Proteome of a single dissected adult Caenorhabditis elegans gonad (rows 1–313 of 2508)

Gonads were dissected from individual adult wild-type hermaphrodites and each one was digested and analysed on its own by label-free mass spectrometry. The adult hermaphrodite gonad holds germ cells at every stage from mitotic nuclei to mature oocytes. Yolk proteins are made in the intestine and taken up by growing oocytes, so they are expected in this tissue.

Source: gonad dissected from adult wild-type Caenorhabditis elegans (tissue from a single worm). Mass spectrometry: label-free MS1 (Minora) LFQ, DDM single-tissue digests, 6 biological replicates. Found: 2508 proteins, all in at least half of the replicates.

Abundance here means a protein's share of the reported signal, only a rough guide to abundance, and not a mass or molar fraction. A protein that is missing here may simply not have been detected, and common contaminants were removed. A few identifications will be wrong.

symbol,description,share (ppm)
eef-1A.1,Elongation factor 1-alpha,43000
vit-4,Vitellogenin-4,17000
eef-2,Elongation factor 2,14000
act-1,Actin-1,13000
far-2,Fatty-acid and retinol-binding protein 2,13000
ahcy-1,Adenosylhomocysteinase,12000
rps-4,Small ribosomal subunit protein eS4,12000
hsp-1,Heat shock protein hsp-1,12000
rpl-5,Large ribosomal subunit protein uL18,11000
ant-1.1,ADP/ATP translocase,11000
vit-2,Vitellogenin-2,11000
rpl-4,Large ribosomal subunit protein uL4,10000
rps-3A,Small ribosomal subunit protein eS1,10000
rps-3,Small ribosomal subunit protein uS3,10000
rpl-3,Large ribosomal subunit protein uL3,10000
rplp-0,Large ribosomal subunit protein uL10,9900
rpl-7,Large ribosomal subunit protein uL30,9400
rps-0,Small ribosomal subunit protein uS2,9400
atp-1,"ATP synthase subunit alpha, mitochondrial",9300
vit-6,Vitellogenin-6,9200
hsp-90,Heat shock protein 90,9000
rpl-6,Large ribosomal subunit protein eL6,8900
atp-2,"ATP synthase subunit beta, mitochondrial",8100
rack-1,Small ribosomal subunit protein RACK1,7500
rpl-18,Large ribosomal subunit protein eL18,7300
rps-9,Small ribosomal subunit protein uS4,7300
rps-2,Small ribosomal subunit protein uS5,7100
rps-8,Small ribosomal subunit protein eS8,7100
rpl-7A,Large ribosomal subunit protein eL8,6900
dct-16,"DAF-16/FOXO Controlled, germline Tumor affecting",6800
eef-1B.2,Probable elongation factor 1-beta/1-delta 2,6000
rps-22,"Ribosomal Protein, Small subunit",5800
rpl-18A,Large ribosomal subunit protein eL20,5700
rps-18,40S ribosomal protein S18,5600
rpl-8,Large ribosomal subunit protein uL2,5600
his-41,Probable histone H2B 3,5500
rpl-21,Large ribosomal subunit protein eL21,5500
rps-16,Small ribosomal subunit protein uS9,5500
rpl-13,Large ribosomal subunit protein eL13,5500
eef-1G,Probable elongation factor 1-gamma,5200
nol-56,Nucleolar protein 56,5200
rps-13,Small ribosomal subunit protein uS15,5100
rps-7,Small ribosomal subunit protein eS7,4700
rpl-9,Large ribosomal subunit protein uL6,4600
rpl-10a,Large ribosomal subunit protein uL1,4400
rps-14,Small ribosomal subunit protein uS11,4400
fib-1,rRNA 2'-O-methyltransferase fibrillarin,4400
his-1,Histone H4,4400
nol-58,Nop domain-containing protein,4300
vdac-1,Probable voltage-dependent anion-selective channel,4200
pud-2.1,Protein Up-regulated in Daf-2(Gf),4100
hsp-60,"Chaperonin homolog Hsp-60, mitochondrial",4100
rpl-36,Large ribosomal subunit protein eL36,4000
rpl-13A,Large ribosomal subunit protein uL13,4000
rpl-17,Large ribosomal subunit protein uL22,4000
rpl-27,Large ribosomal subunit protein eL27,3900
rpl-10L,Large ribosomal subunit protein uL16,3900
pab-1,Polyadenylate-binding protein,3800
cey-2,CSD domain-containing protein,3700
rps-17,Small ribosomal subunit protein eS17,3600
rpl-12,Large ribosomal subunit protein uL11,3500
rpl-23A.2,Large ribosomal subunit protein uL23B,3500
rps-6,Small ribosomal subunit protein eS6,3500
rps-11,40S ribosomal protein S11,3500
rpl-19,Large ribosomal subunit protein eL19,3400
rpl-26,Large ribosomal subunit protein uL24,3400
ubq-2,Ubiquitin-ribosomal protein eL40 fusion protein,3400
his-3,Histone H2A,3400
rpl-15,Large ribosomal subunit protein eL15,3400
rpl-35,Large ribosomal subunit protein uL29,3400
vig-1,HABP4_PAI-RBP1 domain-containing protein,3300
rplp-2.1,Large ribosomal subunit protein P2,3200
rps-15,Small ribosomal subunit protein uS19,3200
rpl-35A,Large ribosomal subunit protein eL33,3200
rpl-32,60S ribosomal protein L32,3200
rps-10,S10_plectin domain-containing protein,3200
rpl-23,Large ribosomal subunit protein uL14,3100
icd-1,Transcription factor BTF3 homolog,3100
rplp-1,Large ribosomal subunit protein P1,3100
cgh-1,ATP-dependent RNA helicase cgh-1,3100
tct-1,Translationally-controlled tumor protein homolog,3100
rps-24,40S ribosomal protein S24,3000
pgl-1,Guanyl-specific ribonuclease pgl-1,3000
hsp-3,Heat shock 70 kDa protein C,2900
rpl-14,60S ribosomal protein L14,2900
icd-2,Nascent polypeptide-associated complex subunit alpha,2900
his-40,Histone H3,2800
rpl-30,60S ribosomal protein L30,2600
rpl-22,Large ribosomal subunit protein eL22,2600
tbb-1,Tubulin beta chain,2600
rpl-11.1,Large ribosomal subunit protein uL5A,2600
rpl-34,60S ribosomal protein L34,2600
CELE_W08E12.7,Peptidase_M24 domain-containing protein,2500
aldo-2,Fructose-bisphosphate aldolase 2,2500
cey-3,CSD domain-containing protein,2500
F46H5.3,Probable arginine kinase F46H5.3,2500
ndk-1,Nucleoside diphosphate kinase,2400
cyn-7,Peptidyl-prolyl cis-trans isomerase 7,2400
fln-1,Calponin-homology (CH) domain-containing protein,2300
car-1,Protein LSM14 homolog car-1,2300
CELE_Y37E3.8,60S ribosomal protein L27a,2300
pdi-2,Protein disulfide-isomerase 2,2200
hsp-6,Heat shock protein hsp-6,2200
tsn-1,Staphylococcal nuclease domain-containing protein,2200
rps-19,Small ribosomal subunit protein eS19,2200
dkc-1,Putative H/ACA ribonucleoprotein complex subunit 4,2200
gpd-1,Glyceraldehyde-3-phosphate dehydrogenase 1,2100
par-5,14-3-3-like protein 1,2100
tkt-1,Transket_pyr domain-containing protein,2100
gdh-1,Glutamate dehydrogenase,2100
enol-1,Enolase,2000
rps-5,Small ribosomal subunit protein uS7,2000
pud-1.2,PUD1_2 domain-containing protein,2000
rbm-3.2,RRM domain-containing protein,2000
hel-1,Spliceosome RNA helicase DDX39B homolog,2000
sams-1,Probable S-adenosylmethionine synthase 1,1900
cts-1,"Probable citrate synthase, mitochondrial",1900
ddx-17,RNA helicase,1900
glh-1,ATP-dependent RNA helicase glh-1,1900
mdh-2,"Malate dehydrogenase, mitochondrial",1900
nap-1,Nucleosome Assembly Protein,1800
F01G4.6,"Phosphate carrier protein, mitochondrial",1800
rps-25,Small ribosomal subunit protein eS25,1800
rps-26,Small ribosomal subunit protein eS26,1800
rpl-24,Large ribosomal subunit protein eL24,1700
rps-28,Small ribosomal subunit protein eS28,1700
rla-2,60S acidic ribosomal protein P2,1700
idh-1,Isocitrate dehydrogenase,1700
nmy-2,Non-muscle MYosin,1700
pmt-2,Phosphoethanolamine N-methyltransferase 2,1700
lbp-6,Fatty acid-binding protein homolog 6,1700
vit-5,Vitellogenin-5,1700
prdx-2,Peroxiredoxin prdx-2,1700
lmn-1,Lamin-1,1600
mel-32,Serine hydroxymethyltransferase,1600
snu-13,Small nuclear ribonucleoprotein associated homolog 13,1600
ucr-1,"Cytochrome b-c1 complex subunit 1, mitochondrial",1600
let-716,S1 motif domain-containing protein,1600
tba-2,Tubulin alpha-2 chain,1600
far-1,Fatty-acid and retinol-binding protein 1,1500
pck-2,phosphoenolpyruvate carboxykinase (GTP),1500
htz-1,Histone H2A.V,1500
cct-2,T-complex protein 1 subunit beta,1500
rps-23,Small ribosomal subunit protein uS12,1500
rps-21,Small ribosomal subunit protein eS21,1500
nog-1,Nucleolar GTP-binding protein 1,1500
glrx-21,Glutaredoxin domain-containing protein,1500
inf-1,Eukaryotic initiation factor 4A,1500
rps-20,40S ribosomal protein S20,1400
gtbp-1,Ras GTPase-activating protein-binding protein gtbp-1,1400
glp-4,Valine--tRNA ligase,1400
egl-45,Eukaryotic translation initiation factor 3 subunit A,1400
kars-1,Lysine--tRNA ligase,1400
hsp-110,Heat shock protein 110,1400
rpl-31,Large ribosomal subunit protein eL31,1400
pdi-3,Protein disulfide-isomerase,1400
aco-1,Cytoplasmic aconitate hydratase,1300
lec-1,32 kDa beta-galactoside-binding lectin,1300
mdh-1,"Malate dehydrogenase, cytoplasmic",1300
cct-5,T-complex protein 1 subunit epsilon,1300
pdi-1,Protein disulfide-isomerase 1,1300
cyc-2.1,Cytochrome c 2.1,1300
vgln-1,ViGiLN homolog,1300
vit-1,Vitellogenin-1,1300
phb-1,Mitochondrial prohibitin complex protein 1,1200
sip-1,Stress-induced protein 1,1200
atp-5,"ATP synthase subunit d, mitochondrial",1200
rpt-6,26S proteasome regulatory subunit 8,1200
nucl-1,Nucleolin homolog 1,1200
C28H8.3,Uncharacterized helicase C28H8.3,1200
lec-6,Galectin,1200
crt-1,Calreticulin,1200
rpl-28,Large ribosomal subunit protein eL28,1200
csr-1,Piwi domain-containing protein,1200
pygl-1,"Alpha-1,4 glucan phosphorylase",1100
gpd-3,Glyceraldehyde-3-phosphate dehydrogenase 3,1100
adk-1,Adenosine kinase,1100
cct-8,T-complex protein 1 subunit theta,1100
nst-1,Guanine nucleotide-binding protein-like 3 homolog,1100
cct-4,T-complex protein 1 subunit delta,1100
iff-1,Eukaryotic translation initiation factor 5A-1,1100
CELE_Y69A2AR.18,ATP synthase subunit gamma,1000
aco-2,"Probable aconitate hydratase, mitochondrial",1000
cct-1,T-complex protein 1 subunit alpha,1000
gcn-1,TOG domain-containing protein,1000
cdc-48.1,Transitional endoplasmic reticulum ATPase homolog 1,1000
lbp-2,Fatty acid-binding protein homolog 2,1000
cct-3,T-complex protein 1 subunit gamma,1000
rps-12,Small ribosomal subunit protein eS12,1000
asb-1,"ATP synthase F(0) complex subunit B1, mitochondrial",1000
cct-6,T-complex protein 1 subunit zeta,1000
hrpr-1,Heterogeneous nuclear RibonucleoProtein (HnRNP) R homolog,990
puf-12,Pumilio domain-containing protein 12,980
larp-1,La-related protein 1,970
atp-3,"ATP synthase subunit O, mitochondrial",960
abcf-2,"ABC transporter, class F",960
npp-9,Nuclear Pore complex Protein,960
phb-2,Mitochondrial prohibitin complex protein 2,950
ears-1,glutamate--tRNA ligase,950
CELE_K04C2.2,DNA polymerase V,950
tufm-1,"Elongation factor Tu, mitochondrial",930
atp-4,"ATP synthase-coupling factor 6, mitochondrial",920
CELE_Y65B4A.6,RNA helicase,920
rpl-29,60S ribosomal protein L29,910
wago-1,Argonaute protein wago-1,890
pyk-1,Pyruvate kinase,890
tald-1,Transaldolase,890
clu-1,Clustered mitochondria protein homolog,880
prmt-1,Protein arginine N-methyltransferase 1,870
uba-1,UBA_e1_C domain-containing protein,870
eif-3.C,Eukaryotic translation initiation factor 3 subunit C,870
imb-3,Importin N-terminal domain-containing protein,860
pas-5,Proteasome subunit alpha type-5,860
rps-27,Small ribosomal subunit protein eS27,850
plp-1,Transcriptional activator plp-1,830
Y48A6B.3,Putative H/ACA ribonucleoprotein complex subunit 2-like protein,820
ngp-1,Nucleolar GTP-binding protein 2,810
alh-8,"Probable methylmalonate-semialdehyde/malonate-semialdehyde dehydrogenase [acylating], mitochondrial",800
rps-29,40S ribosomal protein S29,790
vbh-1,RNA helicase,780
pes-9,M20_dimer domain-containing protein,770
C07D8.6,Aldo_ket_red domain-containing protein,770
iars-1,"Isoleucine--tRNA ligase, cytoplasmic",770
npa-1,Nematode Polyprotein Allergen related,760
pgl-3,Guanyl-specific ribonuclease pgl-3,760
eif-3.B,Eukaryotic translation initiation factor 3 subunit B,760
eat-6,Sodium/potassium-transporting ATPase subunit alpha,750
garr-1,Probable H/ACA ribonucleoprotein complex subunit 1-like protein,740
pgk-1,Probable phosphoglycerate kinase,740
npp-12,Nuclear Pore complex Protein,730
cct-7,T-complex protein 1 subunit eta,720
rpn-3,26S proteasome non-ATPase regulatory subunit 3,720
prp-19,Pre-mRNA-processing factor 19,720
pam-1,Puromycin-sensitive aminopeptidase,720
pod-2,acetyl-CoA carboxylase,720
fasn-1,Carrier domain-containing protein,720
enpl-1,Endoplasmin homolog,710
atad-3,ATPase family AAA domain-containing protein 3,710
lap-2,Putative aminopeptidase W07G4.4,710
anc-1,Nuclear anchorage protein 1,710
qars-1,Probable glutamine--tRNA ligase,700
rpn-2,26S proteasome non-ATPase regulatory subunit 1,700
pyp-1,Inorganic pyrophosphatase 1,700
nsun-1,26S rRNA (cytosine-C(5))-methyltransferase nsun-1,690
toe-1,HEAT repeat-containing protein 1 homolog,690
gld-1,Female germline-specific tumor suppressor gld-1,690
nuo-5,"NADH-ubiquinone oxidoreductase 75 kDa subunit, mitochondrial",690
ola-1,Obg-like ATPase 1,680
lars-1,Leucine--tRNA ligase,680
tars-1,"Threonine--tRNA ligase, cytoplasmic",680
snrp-200,U5 small nuclear ribonucleoprotein 200 kDa helicase,670
dlat-1,"Dihydrolipoyllysine-residue acetyltransferase component of pyruvate dehydrogenase complex, mitochondrial",670
ran-1,GTP-binding nuclear protein ran-1,660
dld-1,"Dihydrolipoyl dehydrogenase, mitochondrial",660
laf-1,ATP-dependent RNA helicase laf-1,660
dars-1,"Aspartate--tRNA ligase, cytoplasmic",650
nola-3,Putative H/ACA ribonucleoprotein complex subunit 3,650
exc-15,Aldo_ket_red domain-containing protein,650
ssb-1,Sjogren Syndrome antigen B homolog,650
mars-1,"Methionine--tRNA ligase, cytoplasmic",640
CELE_H06I04.3,Putative rRNA methyltransferase,640
eif-3.L,Eukaryotic translation initiation factor 3 subunit L,640
epi-1,Laminin-like protein epi-1,630
cox-5A,"Cytochrome c oxidase subunit 5A, mitochondrial",630
prp-8,Pre-mRNA-splicing factor 8 homolog,630
pfn-1,Profilin-1,620
chc-1,Probable clathrin heavy chain 1,620
cif-1,COP9/Signalosome and eIF3 complex-shared subunit 1,610
acbp-1,Acyl-CoA-binding protein homolog 1,610
CELE_T02G5.7,Acetyl-CoA C-acetyltransferase,610
CELE_F53F4.11,Ribosomal L1 domain-containing protein,610
dao-5,Nucleolar protein dao-5,600
T25B9.9,"6-phosphogluconate dehydrogenase, decarboxylating",600
pqn-59,Prion-like (glutamine/asparagine-rich) domain bearing protein pqn-59,600
vit-3,Vitellogenin-3,590
act-2,Actin-2,590
hmg-5,HMG box-containing protein 5,590
ech-6,"Probable enoyl-CoA hydratase, mitochondrial",590
rpn-1,26S proteasome non-ATPase regulatory subunit 2,580
rps-30,40S ribosomal protein S30,580
F37C4.5,Protein F37C4.5,580
pas-6,Proteasome subunit alpha type-1,580
rpt-5,26S protease regulatory subunit 6A,570
CELE_Y22D7AL.10,"10 kDa heat shock protein, mitochondrial",570
rbm-3.1,RRM domain-containing protein,570
B0511.6,ATP-dependent RNA helicase,560
ech-1.2,Enoyl-CoA Hydratase,560
eif-3.D,Eukaryotic translation initiation factor 3 subunit D,550
lpd-7,Pescadillo homolog,550
ddx-19,RNA helicase,550
kat-1,"Acetyl-CoA acetyltransferase homolog, mitochondrial",550
gpi-1,Glucose-6-phosphate isomerase,540
rpn-9,26S proteasome non-ATPase regulatory subunit 13,540
nifk-1,RRM domain-containing protein,540
erfa-1,Eukaryotic peptide chain release factor subunit 1,530
alh-1,Aldedh domain-containing protein,530
acly-1,Probable ATP-citrate synthase,530
tag-151,Pre-rRNA-processing protein TSR1 homolog,520
pars-1,proline--tRNA ligase,520
gyf-1,GYF domain-containing protein gyf-1,520
top-2,DNA topoisomerase 2 top-2,510
cey-4,CSD domain-containing protein,510
ifg-1,MIF4G domain-containing protein,510
rars-1,"Probable arginine--tRNA ligase, cytoplasmic",510
nmt-1,Probable glycylpeptide N-tetradecanoyltransferase,510
sars-1,"Probable serine--tRNA ligase, cytoplasmic",500
pdhb-1,"Pyruvate dehydrogenase E1 component subunit beta, mitochondrial",500
pas-7,Proteasome subunit alpha type-3,500
ribo-1,Dolichyl-diphosphooligosaccharide--protein glycosyltransferase subunit 1,500
ogdh-1,"2-oxoglutarate dehydrogenase, mitochondrial",500
pas-4,Proteasome subunit alpha type-7,490
cyc-1,Cytochrome c domain-containing protein,490
sdha-2,"Succinate dehydrogenase [ubiquinone] flavoprotein subunit, mitochondrial",490

Vitellogenins (vit-4, vit-2, vit-6) rank among the most abundant proteins, which reflects yolk loaded into oocytes and not synthesis in the gonad. Ribosomal proteins and nucleolar factors such as fibrillarin (fib-1), nol-56 and nol-58 are prominent, in line with the heavy protein-synthesis demand of the growing germline. The germline P-granule helicase glh-2 is also detected.